Daphnia magna APZ42_028966 UBX domain-containing protein [A0A0P5KB92]

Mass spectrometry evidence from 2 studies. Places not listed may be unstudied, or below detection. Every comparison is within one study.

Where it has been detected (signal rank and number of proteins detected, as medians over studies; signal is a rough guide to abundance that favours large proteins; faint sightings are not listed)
gut: #1700 of 5000 (1 study)
whole organism: #1200 of 2300 (1 study)
whole body: #2500 of 4400 (1 study)